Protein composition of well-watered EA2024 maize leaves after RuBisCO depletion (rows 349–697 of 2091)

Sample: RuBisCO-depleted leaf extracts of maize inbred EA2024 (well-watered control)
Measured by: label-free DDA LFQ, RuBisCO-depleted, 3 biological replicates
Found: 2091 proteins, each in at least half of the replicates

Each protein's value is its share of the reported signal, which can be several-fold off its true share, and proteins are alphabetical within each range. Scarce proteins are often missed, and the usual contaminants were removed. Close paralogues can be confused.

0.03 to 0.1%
Gene or accession	Description
A0A1D6DW07	D-3-phosphoglycerate dehydrogenase
A0A1D6EAC4	L-ascorbate peroxidase S chloroplastic/mitochondrial
A0A1D6HT76	Protein containing PDZ domain a K-box domain and a TPR region
A0A1D6JPH3	Glutathione reductase
A0A1D6LZY7	Heat shock protein 4
A0A1D6MMA1	Bowman-Birk type wound-induced proteinase inhibitor WIP1
A0A1D6N718	Alpha-1,4 glucan phosphorylase
A0A1X7YHE3	Uncharacterized protein
atpI	ATP synthase subunit a, chloroplastic
B4F836	Lactoylglutathione lyase
B4F8M8	Exoglucanase1
B4F8X3	Acyl-coenzyme A oxidase
B4F938	Necrotic4
B4F9K0	Late embryogenesis abundant protein group 2
B4FAJ9	Subtilisin-like serine endopeptidase family protein
B4FBK8	3-ketoacyl-CoA thiolase 2 peroxisomal
B4FC92	Nuclear transport factor 2
B4FID4	Aldo-keto reductase family 4 member C9
B4FPA0	Alpha/beta-Hydrolases superfamily protein
B4FWU6	Glutathione reductase
B4FZB8	Signal recognition particle 54 kDa protein chloroplastic
B6SK03	Ubiquitin-conjugating enzyme E2 variant 1C
B6SP99	Photosynthetic NDH subunit of subcomplex B 1 chloroplastic
B6T398	Putative plastid-lipid-associated protein 13 chloroplastic
B6TCK3	NADH-cytochrome b5 reductase
B6TGG7	3-oxoacyl-[acyl-carrier-protein] synthase
B6TH57	Succinate--CoA ligase
B6TJM1	Isocitrate dehydrogenase
B6TXZ8	Alanine aminotransferase 2
B7ZZP2	GTP-binding protein SAR1A
C0PMQ1	Lactoylglutathione lyase
CAB1	Chlorophyll a-b binding protein 1, chloroplastic
CAD	Probable cinnamyl alcohol dehydrogenase
FER1	Ferritin-1, chloroplastic
FKBP70_0	Peptidylprolyl isomerase
FRK1	Fructokinase-1
IDI2	Methylthioribose-1-phosphate isomerase
K7W1Y2	50S ribosomal protein L27 chloroplastic
LOC100192778	60S ribosomal protein L22-2
LOC100272845	Fructose-bisphosphate aldolase
LOC100273134	14-3-3-like protein
LOC100276013	Protein CURVATURE THYLAKOID 1A chloroplastic
LOC100276755	Stress-response A/B barrel domain-containing protein UP3
LOC100277526	Protein LHCP TRANSLOCATION DEFECT
LOC100279270	Long chain acyl-CoA synthetase 1
LOC100280585	Guanine nucleotide-binding protein beta subunit-like protein
LOC100282351	60S ribosomal protein L12
LOC100282651	Wound/stress protein
LOC100282707	Phosphoribosylaminoimidazole-succinocarboxamide synthase
LOC100282910	Threonine endopeptidase
LOC100283007	Geranylgeranyl hydrogenase1
LOC100283155	CHL-Zea mays Chloroplastic lipocalin
LOC100283536	HXXXD-type acyl-transferase family protein
LOC100285173	50S ribosomal protein L11 chloroplastic
LOC100286020	Photosystem I reaction center subunit psaK
LOC100501647	Hsp70-Hsp90 organizing protein 3
LOC103634557	Calvin cycle protein CP12-2 chloroplastic
LOC103650536	DUF538 family protein
LOC103653691	60S ribosomal protein L6
LOC107303346	Phospholipase A1-Igamma1 chloroplastic
LOC542205	DANA2
LOC542251	Dehydrin3
LOC542632	Glutathione S-transferase GST 27
LOX	Lipoxygenase
Os12g0615400	2-methyl-6-phytyl-1,4-hydroquinone methyltransferase 2, chloroplastic
P19656	Non-specific lipid-transfer protein
PDRP1	Pyruvate, phosphate dikinase regulatory protein, chloroplastic
PER1	Peroxidase 1
PIP1-2/PIP1-3	Aquaporin PIP1-2
rpl14	Large ribosomal subunit protein uL14c
RPS17	Small ribosomal subunit protein uS17c
rps4	Small ribosomal subunit protein uS4c
SH-1	Sucrose synthase 1
ZEAMMB73_Zm00001d003672	40S ribosomal protein S10-1
ZEAMMB73_Zm00001d006439	ATP synthase3
ZEAMMB73_Zm00001d008377	Putative alcohol dehydrogenase superfamily protein
ZEAMMB73_Zm00001d008619	Triose phosphate isomerase3
ZEAMMB73_Zm00001d009850	Importin subunit alpha
ZEAMMB73_Zm00001d014919	Glycerate dehydrogenase HPR peroxisomal
ZEAMMB73_Zm00001d016144	Chalcone-flavonone isomerase family protein
ZEAMMB73_Zm00001d018090	Annexin
ZEAMMB73_Zm00001d018623	Photosynthetic NDH subunit of lumenal location 3 chloroplastic
ZEAMMB73_Zm00001d020402	Putative cinnamyl alcohol dehydrogenase 6
ZEAMMB73_Zm00001d023340	Elongation factor P
ZEAMMB73_Zm00001d024886	Zinc finger (C3HC4-type RING finger) family protein
ZEAMMB73_Zm00001d026436	Bifunctional inhibitor/lipid-transfer protein/seed storage 2S albumin superfamily protein
ZEAMMB73_Zm00001d035095	Calmodulin
ZEAMMB73_Zm00001d037018	DUF538 family protein
ZEAMMB73_Zm00001d039059	Protease Do-like 1 chloroplastic
ZEAMMB73_Zm00001d039387	SOUL heme-binding family protein
ZEAMMB73_Zm00001d044648	Alpha-L-arabinofuranosidase 1
ZEAMMB73_Zm00001d046184	Peroxidase
ZEAMMB73_Zm00001d047477	Nascent polypeptide-associated complex alpha subunit-like protein
ZEAMMB73_Zm00001d051161	Phenylalanine ammonia-lyase
ZEAMMB73_Zm00001d052809	Heat shock protein 90-5 chloroplastic
ZmpDCT2	Dicarboxylate transporter 2.1, chloroplastic

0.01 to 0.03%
Gene or accession	Description
A0A1D6DW37	Insect resistance3
A0A1D6DZK9	Adenosylmethionine aminotransferase1
A0A1D6E703	Eukaryotic translation initiation factor isoform 4G-2
A0A1D6ES19	Heat shock protein 90-2
A0A1D6FH31	DUF4378 domain protein
A0A1D6FQ36	Guanosine nucleotide diphosphate dissociation inhibitor
A0A1D6GEX5	Short chain alcohol dehydrogenase1
A0A1D6HFD3	Tripeptidyl-peptidase 2
A0A1D6HV45	Coatomer subunit gamma
A0A1D6IHP1	ARM repeat superfamily protein
A0A1D6J4Q8	Translation elongation factor EF1A/initiation factor IF2gamma family protein
A0A1D6JGD2	Plasma membrane ATPase
A0A1D6JIM7	Soluble inorganic pyrophosphatase 1
A0A1D6JMZ9	Aconitate hydratase
A0A1D6KFZ0	Sulfurtransferase
A0A1D6KWK0	60S ribosomal protein L24-2
A0A1D6LY77	60S ribosomal protein L23a-1
A0A1D6MLR1	Ribosomal protein L26
A0A1D6MY43	Beta-glucosidase 17
A0A1D6N521	Lipoxygenase
A0A1D6NYF1	Restorer of fertility2
A0A1D6QDB3	Chaperonin10
A2T1W7	Aldose reductase
ADH1	Alcohol dehydrogenase 1
AGP2	Glucose-1-phosphate adenylyltransferase large subunit 2, chloroplastic/amyloplastic
Ann7	Annexin
ANT2/ANT1	ADP,ATP carrier protein 2, mitochondrial
AR2	Aldo-keto reductase family 4 member C9
B4F817	Dehydroascorbate reductase like3
B4FB54	Non-specific lipid-transfer protein
B4FDT0	40S ribosomal protein S20-1
B4FF24	UDP-glucuronic acid decarboxylase 5
B4FL64	Ribosomal protein L19
B4FLC0	V-type proton ATPase subunit F
B4FMD3	40S ribosomal protein S23-2
B4FMP6	NAD(P)-linked oxidoreductase superfamily protein
B4FNC9	Small ubiquitin-related modifier
B4FNT1	Elongation factor 1-beta
B4FPG9	Phosphoglycolate phosphatase 1A chloroplastic
B4FRP4	Endonuclease 2
B4FS63	26S proteasome non-ATPase regulatory subunit 7 homolog A
B4FSV6	6-phosphogluconate dehydrogenase, decarboxylating
B4FTR5	NAD(P)-binding domain-containing protein
B4FUH2	Aspartate aminotransferase
B4FVB2	Elongation factor Tu
B4FVD5	V-type proton ATPase subunit E3
B4FWX5	Dihydroxy-acid dehydratase chloroplastic
B4FYR2	60S ribosomal protein L28-1
B4FZM9	Ubiquitin receptor RAD23c
B4G0R1	Nucleoside diphosphate kinase
B4G137	Ankyrin repeat domain-containing protein 2A
B6SIC6	Putative ubiquitin-conjugating enzyme family
B6SII7	40S ribosomal protein S15
B6SPL7	Copper chaperone
B6SRJ3	40S ribosomal protein S30
B6SRJ5	Bifunctional 3-phosphoadenosine 5-phosphosulfate synthetase 2
B6SS34	PsbP domain-containing protein 1 chloroplastic
B6SZ69	Heat shock cognate 70 kDa protein 2
B6SZ83	Actin-7
B6T4R3	UTP--glucose-1-phosphate uridylyltransferase
B6T7G7	Elongation factor 1-gamma 3
B6T872	60S ribosomal protein L32
B6T9Q7	Diaminopimelate decarboxylase
B6TBM1	Alpha-soluble NSF attachment protein 2
B6TBW2	ATP synthase delta chain
B6TDF8	Glyceraldehyde-3-phosphate dehydrogenase
B6THA1	Glutaredoxin homolog1
B6TL91	FAM10 family protein
B6TNV8	Shikimate kinase family protein
B6TY10	Dihydroflavonol-4-reductase
B6U038	Thiol-disulfide isomerase and thioredoxins
B6U2V4	Peptidylprolyl isomerase
B7ZWY9	Citrate synthase
B8A0V4	Beta-galactosidase
B8A1R8	5-methyltetrahydropteroyltriglutamate--homocysteine methyltransferase 1
BIPE2/BIPE3	Luminal-binding protein 2
BX7	TRIBOA-glucoside O-methyltransferase BX7
C0P2E2	60S ribosomal protein L21-1
C0P3K6	Aspartic proteinase A1
C0PCX2	Cysteine synthase
C0PDA6	Fumarate hydratase 1 mitochondrial
C0PFQ7	ATP sulfurylase 1 chloroplastic
C0PGU8	Glycerophosphodiester phosphodiesterase GDPDL3
C0PK59	60S ribosomal protein L11
C4J4B7	Rhodanese/Cell cycle control phosphatase superfamily protein
CALM1	Calmodulin
CCOAOMT1	Caffeoyl-CoA O-methyltransferase 1
CHIA	Endochitinase A
CPN60II	Chaperonin CPN60-2, mitochondrial
DHAR2	Dehydroascorbate reductase
ENO1	Enolase 1
FTRC	Ferredoxin-thioredoxin reductase catalytic chain, chloroplastic
GDH1	Glutamate dehydrogenase
GLU1	4-hydroxy-7-methoxy-3-oxo-3,4-dihydro-2H-1,4-benzoxazin-2-yl glucoside beta-D-glucosidase 1, chloroplastic
GSTF8_2	Glutathione S-transferase
H3C2	Histone H3.2
IPP	Soluble inorganic pyrophosphatase
K7TSU4	Beta-D-xylosidase 4
K7U4C2	Uncharacterized protein
K7UDG5	Proline--tRNA ligase cytoplasmic
K7US39	Dihydrolipoyl dehydrogenase
K7USR3	Magnesium-protoporphyrin IX monomethyl ester [oxidative] cyclase chloroplastic
LOC100191739	Enzyme of the cupin superfamily
LOC100192768	Soluble epoxide hydrolase
LOC100192835	60S ribosomal protein L14-1
LOC100192890	Aldolase superfamily protein
LOC100194345	40S ribosomal protein S17-1
LOC100194360	S-adenosylmethionine synthase
LOC100216780	Photosynthetic NDH subunit of subcomplex B 2 chloroplastic
LOC100272844	Glutathione peroxidase
LOC100272900	Malate dehydrogenase
LOC100273254	Extensin-like protein
LOC100273445	PBA1 homolog1
LOC100274292	Hydroxyproline-rich glycoprotein family protein
LOC100275998	SWIB/MDM2 domain superfamily protein
LOC100279332	Aminomethyltransferase
LOC100279982	Spermidine hydroxycinnamoyl transferase
LOC100280285	Pectinesterase
LOC100280410	Chlorophyll a-b binding protein, chloroplastic
LOC100280528	OB-fold nucleic acid binding domain containing protein
LOC100280577	40S ribosomal protein S24
LOC100280580	Membrane steroid-binding protein 1
LOC100280729	Fasciclin-like arabinogalactan protein 2
LOC100281026	Acyl carrier protein
LOC100281924	ATP synthase subunit delta chloroplastic
LOC100282189	Thioredoxin-like protein CDSP32 chloroplastic
LOC100282254	60S ribosomal protein L13
LOC100282429	Putative voltage-gated potassium channel subunit beta
LOC100282634	Rhodanese-like domain containing protein
LOC100282838	ERBB-3 BINDING PROTEIN 1
LOC100282938	Fibrillin1
LOC100282960	Putative bifunctional inhibitor/LTP/seed storage protein family
LOC100283354	Prolyl carboxypeptidase like protein
LOC100283964	Malonyl CoA-acyl carrier protein transacylase
LOC100284080	Aldolase-type TIM barrel family protein
LOC100284127	Peroxisomal multifunctional enzyme type 2
LOC100284180	40S ribosomal protein S24
LOC100284287	O-methyltransferase ZRP4
LOC100284707	Elongation factor 1-alpha
LOC100284997	Bifunctional inhibitor/lipid-transfer protein/seed storage 2S albumin superfamily protein
LOC100286357	60S ribosomal protein L27a-3
LOC100384405	Inositol-1-monophosphatase
LOC100501512	Histone H2A
LOC103625946	Tsr2248 protein
LOC103632122	Chloroplast stem-loop binding protein of 41 kDa a chloroplastic
LOC103636567	Chaperone protein ClpB3 chloroplastic
LOC103641407	Putative WD40-like beta propeller repeat family protein
LOC103646146	Elongation factor G, chloroplastic
LOC103646784	Natterin-4
LOC103647754	Peptidyl-prolyl cis-trans isomerase CYP37 chloroplastic
LOC103653672	Oxygen evolving enhancer protein 3
LOC541946	Glycine cleavage system P protein
LOC542163	Putative inactive linolenate hydroperoxide lyase
LOC542328	Vacuolar H+-translocating inorganic pyrophosphatase
LOC542525	Chitinase chem5
LOC542631	Glutathione S-transferase GSTU6
LOC542717	Isoflavone reductase-like1
MBF1.2	MBF1 transcription factor
ndhH	NAD(P)H-quinone oxidoreductase subunit H, chloroplastic
ndhJ	NAD(P)H-quinone oxidoreductase subunit J, chloroplastic
PDIL2-1	Protein disulfide isomerase6
PER42	Peroxidase 42
PURA2	Adenylosuccinate synthetase, chloroplastic
Q5I204	Brain acid soluble protein 1
Q94IQ8	Methyl binding domain106
Q9FQC5	Glutathione S-transferase GST 14
RAMDAZC7	Cystatin-1
rpl16	Large ribosomal subunit protein uL16c
RPL17	Large ribosomal subunit protein uL22
rps19-A	Small ribosomal subunit protein uS19c
RPS28	Small ribosomal subunit protein eS28
rps3	Small ribosomal subunit protein uS3c
SIR	Sulfite reductase [ferredoxin], chloroplastic
SPP1	Sucrose-phosphatase 1
TIP1-1	Aquaporin TIP1-1
TUBB7	Tubulin beta-7 chain
ycf54	Ycf54-like protein
ZEAMMB73_Zm00001d001843	Thioredoxin X chloroplastic
ZEAMMB73_Zm00001d004354	CBS domain-containing protein CBSX1 chloroplastic
ZEAMMB73_Zm00001d004626	Putative beta-D-xylosidase 7
ZEAMMB73_Zm00001d004960	2-isopropylmalate synthase 1 chloroplastic
ZEAMMB73_Zm00001d005818	Aldehyde dehydrogenase family 7 member B4
ZEAMMB73_Zm00001d007753	Eukaryotic aspartyl protease family protein
ZEAMMB73_Zm00001d007884	MD-2-related lipid recognition domain-containing protein / ML domain-containing protein
ZEAMMB73_Zm00001d008209	Peptidyl-prolyl cis-trans isomerase
ZEAMMB73_Zm00001d009127	ATP-citrate synthase beta chain protein 2
ZEAMMB73_Zm00001d009182	Enoyl-CoA hydratase1
ZEAMMB73_Zm00001d009640	Malate dehydrogenase
ZEAMMB73_Zm00001d009774	Nucleoside diphosphate kinase
ZEAMMB73_Zm00001d009967	UDP-sulfoquinovose synthase chloroplastic
ZEAMMB73_Zm00001d010179	Putative subtilase family protein
ZEAMMB73_Zm00001d010336	Peptide-methionine (R)-S-oxide reductase
ZEAMMB73_Zm00001d011826	NAD(P)H-quinone oxidoreductase subunit O chloroplastic
ZEAMMB73_Zm00001d013039	Photosystem I subunit d1
ZEAMMB73_Zm00001d013076	60S ribosomal protein L4-1
ZEAMMB73_Zm00001d013737	Serpin-Z1
ZEAMMB73_Zm00001d014816	Senescence-associated protein DIN1
ZEAMMB73_Zm00001d015204	50S ribosomal protein L3-1 chloroplastic
ZEAMMB73_Zm00001d015956	NAD(P)-binding Rossmann-fold superfamily protein
ZEAMMB73_Zm00001d016248	Citrate synthase
ZEAMMB73_Zm00001d016802	L-ascorbate peroxidase S chloroplastic/mitochondrial
ZEAMMB73_Zm00001d017118	Protein HHL1 chloroplastic
ZEAMMB73_Zm00001d017547	Dehydrin COR410
ZEAMMB73_Zm00001d018077	Peptidylprolyl isomerase
ZEAMMB73_Zm00001d018282	Subtilisin-like protease SBT1.4
ZEAMMB73_Zm00001d018468	Formaldehyde dehydrogenase homolog1
ZEAMMB73_Zm00001d018555	Homoserine kinase
ZEAMMB73_Zm00001d019648	RNA-binding protein CP31B chloroplastic
ZEAMMB73_Zm00001d020108	Glucose-6-phosphate 1-epimerase
ZEAMMB73_Zm00001d020669	Formate tetrahyrofolate ligase
ZEAMMB73_Zm00001d021370	Protein CURVATURE THYLAKOID 1B chloroplastic
ZEAMMB73_Zm00001d021721	V-type proton ATPase subunit H
ZEAMMB73_Zm00001d022421	Hydroxyproline-rich glycoprotein family protein
ZEAMMB73_Zm00001d022513	Elongation factor 1-beta 2
ZEAMMB73_Zm00001d023379	Pyruvate kinase
ZEAMMB73_Zm00001d023395	Pop3 peptide
ZEAMMB73_Zm00001d023516	Salt stress-induced protein
ZEAMMB73_Zm00001d024314	Putative cinnamyl-alcohol dehydrogenase family protein
ZEAMMB73_Zm00001d024519	Rubredoxin family protein
ZEAMMB73_Zm00001d024835	Putative thioredoxin superfamily protein
ZEAMMB73_Zm00001d028426	40S ribosomal protein S20-1
ZEAMMB73_Zm00001d030694	Thaumatin-like protein
ZEAMMB73_Zm00001d030698	Uncharacterized protein
ZEAMMB73_Zm00001d031379	Serine--glyoxylate aminotransferase
ZEAMMB73_Zm00001d031556	AIR12
ZEAMMB73_Zm00001d031825	ATP synthase subunit d, mitochondrial
ZEAMMB73_Zm00001d031891	Peptidase M1 family protein
ZEAMMB73_Zm00001d032605	Alpha-galactosidase
ZEAMMB73_Zm00001d032615	Protein TIC110 chloroplastic
ZEAMMB73_Zm00001d033468	Lactoylglutathione lyase / glyoxalase I family protein
ZEAMMB73_Zm00001d033666	Putative plastid-lipid-associated protein 4 chloroplastic
ZEAMMB73_Zm00001d033746	Phosphoglucomutase, cytoplasmic 2
ZEAMMB73_Zm00001d035937	Chaperonin 60 subunit beta 2 chloroplastic
ZEAMMB73_Zm00001d036046	Magnesium protoporphyrin IX methyltransferase chloroplastic
ZEAMMB73_Zm00001d036480	Eukaryotic initiation factor4a
ZEAMMB73_Zm00001d037573	USP family protein
ZEAMMB73_Zm00001d038327	Pi starvation-induced protein
ZEAMMB73_Zm00001d038652	Thioredoxin
ZEAMMB73_Zm00001d039575	1-aminocyclopropane-1-carboxylate oxidase
ZEAMMB73_Zm00001d041553	Osmotin-like protein
ZEAMMB73_Zm00001d042022	Peroxidase
ZEAMMB73_Zm00001d042783	DUF538 family protein
ZEAMMB73_Zm00001d044606	Bifunctional monothiol glutaredoxin-S16 chloroplastic
ZEAMMB73_Zm00001d044666	SMAD/FHA domain-containing protein
ZEAMMB73_Zm00001d048021	Allene oxide synthase1
ZEAMMB73_Zm00001d049230	SKP1-like protein 1A
ZEAMMB73_Zm00001d050810	2-hydroxy-3-oxopropionate reductase
ZEAMMB73_Zm00001d051779	Putative aspartyl protease
ZEAMMB73_Zm00001d052263	Starch synthase, chloroplastic/amyloplastic
ZEAMMB73_Zm00001d053308	Uncharacterized protein
ZEAMMB73_Zm00001d053453	Phosphoenolpyruvate carboxylase isoform 1
ZEAMMB73_Zm00001d054089	Putative TCP-1/cpn60 chaperonin family protein isoform 1
Zlp	Zeamatin